== NAD-dependent protein deacetylase sirtuin-3, mitochondrial (SIRT3), Homo sapiens (entries 1 to 164 of 329) ==

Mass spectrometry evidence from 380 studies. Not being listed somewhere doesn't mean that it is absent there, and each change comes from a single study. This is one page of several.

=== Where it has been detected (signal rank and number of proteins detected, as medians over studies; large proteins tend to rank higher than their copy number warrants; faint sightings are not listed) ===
* right ventricle myocardium	no. 540 of 2600 (1 study)
* occipital artery	no. 780 of 4200 (1 study)
* temporal artery	no. 930 of 4200 (1 study)
* left ventricle myocardium	no. 800 of 2700 (2 studies, 740 to 860)
* heart left ventricle	no. 1100 of 4300 (4 studies, 790 to 1200)
* left ventricle	no. 1200 of 5000 (5 studies, 890 to 1600)
* left atrium	no. 1300 of 5300 (1 study)
* jejunal enterocytes	no. 1500 of 6200 (1 study)
* heart	no. 1000 of 2800 (5 studies, 940 to 2000)
* myocardium	no. 1100 of 2800 (1 study)
* right atrial appendage	no. 1300 of 3900 (1 study)
* brain	no. 1500 of 4900 (4 studies, 1300 to 3100)
* interventricular septum	no. 1700 of 5400 (1 study)
* HepaRG cells	no. 1200 of 2400 (1 study)
* primary hepatocytes	no. 1800 of 5400 (2 studies)
* right atrium	no. 1800 of 5200 (2 studies, 1300 to 2200)
* MO3.13 cells	no. 1000 of 1700 (1 study)
* soleus muscle	no. 1500 of 3600 (1 study)
* bone marrow plasma cells	no. 1700 of 3900 (1 study)
* skeletal muscle fibers	no. 1300 of 2300 (2 studies, 1100 to 1400)
* kidney tubulointerstitium	no. 2200 of 6800 (1 study)
* LGG275 astrocytoma cells	no. 2000 of 5300 (1 study)
* hepatocytes	no. 1700 of 3800 (6 studies, 1300 to 1900)
* iPSC-derived cardiomyocytes	no. 2200 of 6200 (5 studies, 570 to 4100)
* NCI-H292 cells	no. 1200 of 2000 (1 study)
* occipital cortex	no. 1700 of 3800 (1 study)
* intestine	no. 1400 of 2600 (1 study)
* patient-derived tumoroids	no. 2300 of 6600 (1 study)
* skeletal muscle	no. 1600 of 3200 (7 studies, 210 to 2800)
* NCI-H660 cells	no. 2800 of 9500 (1 study)
* Huh7 cells (Homo sapiens with MERS coronavirus)	no. 2400 of 6900 (1 study)
* perirhinal cortex	no. 2100 of 4900 (1 study)
* iPSC-derived neurons	no. 2600 of 7600 (2 studies, 1900 to 3400)
* kidney	no. 1800 of 3600 (4 studies, 1400 to 2200)
* cortical organoids	no. 2400 of 6100 (1 study)
* differentiated neural progenitor cells	no. 2300 of 5900 (1 study)
* temporal lobe	no. 1900 of 3800 (1 study)
* hepatocyte spheroids	no. 1800 of 3400 (2 studies)
* dentate gyrus	no. 2200 of 4900 (1 study)
* liver	no. 2200 of 4900 (14 studies, middle half 1900 to 2600)
* CA1 region of hippocampus	no. 2300 of 5300 (1 study)
* mammary xenograft tumor (Homo sapiens with Mus musculus)	no. 2900 of 8100 (1 study)
* parietal cortex	no. 2000 of 3700 (1 study)
* craniopharyngioma	no. 1900 of 3600 (1 study)
* prostate tumor orthograft (Homo sapiens with Mus musculus)	no. 1700 of 3000 (1 study)
* left atrial appendage	no. 1500 of 2200 (1 study)
* skin tumor	no. 2700 of 6500 (1 study)
* cerebellum	no. 2100 of 3900 (1 study)
* kidney cortex	no. 2300 of 4600 (2 studies, 1800 to 2700)
* medulla oblongata	no. 1800 of 2900 (1 study)
* cardiac microtissue	no. 2000 of 3300 (1 study)
* cardiac organoids	no. 2500 of 5200 (2 studies, 2300 to 2700)
* kidney tubules	no. 2400 of 5000 (1 study)
* hippocampus	no. 2400 of 4800 (3 studies, 2300 to 2700)
* olfactory bulb	no. 1800 of 2700 (1 study)
* prefrontal cortex	no. 3300 of 8500 (1 study)
* cerebral organoids	no. 3000 of 6800 (5 studies, 2600 to 4600)
* peripheral blood leukocytes	no. 2300 of 4100 (1 study)
* PSN1 cells	no. 3400 of 8900 (1 study)
* AMO-1 cells	no. 2600 of 5300 (1 study)
* frontal cortex	no. 2400 of 4100 (3 studies, 2100 to 3500)
* substantia nigra	no. 2600 of 5000 (2 studies, 2200 to 3100)
* pancreatic neuroendocrine neoplasm	no. 3100 of 7000 (1 study)
* HCT-15 cells	no. 2900 of 5900 (2 studies, 2800 to 3000)
* RH36 cells	no. 2400 of 4300 (1 study)
* pancreatic islets	no. 2900 of 5800 (2 studies)
* exocrine pancreas	no. 2900 of 5800 (2 studies, 2800 to 3100)
* anterior lens capsule	no. 2800 of 5500 (1 study)
* LNCaP cells	no. 3100 of 6400 (4 studies, 2400 to 3800)
* LP-1 cells	no. 3500 of 8100 (1 study)
* HEK293 Flp-In cells	no. 3600 of 8400 (1 study)
* subcutaneous adipose tissue	no. 2500 of 3900 (1 study)
* mobilized peripheral blood CD34+ cells	no. 3700 of 8300 (1 study)
* temporal cortex	no. 2800 of 4800 (2 studies, 2700 to 3000)
* iPSC-derived podocytes	no. 2400 of 3400 (1 study)
* A549 cells (Homo sapiens with Influenza A virus)	no. 3700 of 8600 (3 studies, 3100 to 4600)
* breast tumor	no. 3100 of 5700 (2 studies, 2300 to 3900)
* iPSC-derived midbrain dopaminergic neurons	no. 3400 of 6800 (2 studies, 2900 to 3800)
* entorhinal cortex	no. 2800 of 4800 (1 study)
* 2-cell embryo	no. 3200 of 6100 (1 study)
* Huh7 cells	no. 3600 of 7400 (3 studies, 3300 to 4200)
* colorectal cancer organoids	no. 3300 of 6300 (2 studies, 2700 to 4000)
* LS180 cells	no. 4400 of 11000 (1 study)
* HepG2 cells	no. 3600 of 7400 (14 studies, middle half 3300 to 4000)
* cultured cancer cells	no. 3900 of 8300 (1 study)
* cerebral cortex	no. 3300 of 6200 (2 studies)
* proximal tubular epithelial cells	no. 3400 of 6400 (1 study)
* leukemic stem/progenitor cells	no. 3800 of 7800 (1 study)
* MDA-MB-415 cells	no. 2700 of 4000 (1 study)
* HaCaT cells	no. 3900 of 8400 (3 studies, 3900 to 5200)
* BT-20 cells	no. 2700 of 4000 (1 study)
* KYSE-270 cells	no. 3900 of 8300 (1 study)
* iPSC-derived astrocytes	no. 3500 of 6800 (3 studies, 1500 to 4000)
* MCF10A cells	no. 3700 of 7200 (3 studies, 3300 to 4400)
* fibroblasts (Homo sapiens with Human betaherpesvirus 5)	no. 3600 of 6900 (1 study)
* 143B cells	no. 2900 of 4500 (1 study)
* OV231 cells	no. 3700 of 7200 (1 study)
* liver spheroids	no. 3400 of 5900 (1 study)
* double-positive cells	no. 3300 of 5800 (1 study)
* MEG-01 cells	no. 3800 of 7300 (2 studies, 2400 to 5100)
* articular chondrocytes	no. 3700 of 7200 (1 study)
* neurons	no. 3300 of 5800 (1 study)
* adrenal gland	no. 3500 of 6300 (3 studies, 2100 to 3800)
* jejunal enteroids	no. 3600 of 6700 (1 study)
* lentoid bodies	no. 4100 of 8700 (1 study)
* AML cells	no. 3400 of 6000 (1 study)
* induced hepatocytes	no. 3400 of 5900 (1 study)
* iPSC-derived cardiac cells	no. 3700 of 6800 (1 study)
* pluripotent stem cells	no. 3400 of 5600 (1 study)
* A549 cells	no. 3900 of 7400 (14 studies, middle half 3100 to 4100)
* K562 cells	no. 3900 of 7600 (6 studies, 2900 to 5200)
* iPSC-derived microglia	no. 3600 of 6500 (1 study)
* colon cancer cells	no. 3600 of 6100 (1 study)
* A549 cells (Homo sapiens with Influenza B virus)	no. 3300 of 5300 (1 study)
* embryonic stem cells	no. 4300 of 9000 (3 studies, 4300 to 5300)
* Panc 10.05 cells	no. 3400 of 5500 (1 study)
* skin organoid epidermis	no. 3900 of 7100 (1 study)
* MIA PaCa-2 cells	no. 4100 of 7700 (2 studies, 3600 to 4600)
* Panc-1 cells	no. 4100 of 7800 (3 studies, 2800 to 4600)
* RKO cells	no. 3600 of 5900 (1 study)
* OVCAR-3 cells	no. 4300 of 8700 (2 studies, 3100 to 5600)
* jejunal mucosa	no. 3800 of 6400 (1 study)
* HaCaT cells (Homo sapiens with Human alphaherpesvirus 1)	no. 3800 of 6600 (1 study)
* naive T cells	no. 3500 of 5400 (1 study)
* HMy2.C1R cells	no. 4200 of 7700 (1 study)
* pericytes	no. 3800 of 6500 (1 study)
* H4 cells	no. 3400 of 5100 (1 study)
* intestinal organoid monolayers (Homo sapiens with microbial community)	no. 3800 of 6300 (1 study)
* BT-474 cells	no. 4300 of 8000 (2 studies, 4100 to 4500)
* A431 cells	no. 4300 of 7900 (3 studies, 3100 to 5200)
* SU.86.86 cells	no. 4300 of 7900 (1 study)
* MV4-11 cells	no. 4400 of 8100 (2 studies, 4100 to 4700)
* A549-ACE2 cells (Homo sapiens with Severe acute respiratory syndrome-related coronavirus)	no. 3700 of 5700 (1 study)
* induced neurons	no. 4300 of 7600 (3 studies, 3600 to 6100)
* peripheral blood leukemia cells	no. 3700 of 5800 (1 study)
* A549-ACE2 cells (Homo sapiens with Severe acute respiratory syndrome coronavirus 2)	no. 3700 of 5700 (1 study)
* glioblastoma cells	no. 4100 of 7200 (3 studies, 3600 to 6300)
* enteroids	no. 3900 of 6300 (1 study)
* iPSC-derived dopaminergic neurons	no. 4600 of 8800 (1 study)
* SW1463 cells	no. 4500 of 8600 (1 study)
* skin	no. 3600 of 5400 (1 study)
* HUVEC	no. 4300 of 7700 (2 studies, 3900 to 4700)
* prostate cancer organoids	no. 4200 of 7100 (1 study)
* OPM-2 cells	no. 4500 of 8100 (1 study)
* CD4+ T cells	no. 4400 of 7700 (2 studies, 3600 to 5200)
* intestinal epithelial cell monolayers	no. 3700 of 5500 (1 study)
* colon	no. 3800 of 5800 (2 studies, 3300 to 4400)
* breast	no. 4300 of 7300 (1 study)
* A-498 cells	no. 4300 of 7400 (1 study)
* neural stem cells	no. 4600 of 8400 (2 studies, 4500 to 4800)
* A2780 cells	no. 4400 of 7600 (2 studies, 4200 to 4600)
* pericytes (Homo sapiens with Severe acute respiratory syndrome coronavirus 2)	no. 4100 of 6500 (1 study)
* H460 cells	no. 4100 of 6500 (1 study)
* LS1034 cells	no. 4500 of 7900 (1 study)
* 22Rv1 cells	no. 4200 of 6700 (3 studies, 4200 to 4800)
* A549-hACE2 cells	no. 4200 of 6700 (1 study)
* iPSC-derived endothelial cells	no. 4200 of 6700 (1 study)
* Huh7 cells (Homo sapiens with SARS coronavirus)	no. 4100 of 6500 (1 study)
* PC-3 cells	no. 4500 of 7500 (4 studies, 2600 to 5100)
* SW480 cells	no. 4700 of 8500 (3 studies, 3100 to 6000)
* SH-SY5Y cells	no. 4700 of 8400 (6 studies, 3800 to 5800)
* mesenchymal stem cells	no. 4200 of 6800 (1 study)
* HMC3 cells	no. 4600 of 8100 (2 studies, 4400 to 4900)
* ovarian clear cell carcinoma cells	no. 4000 of 6100 (1 study)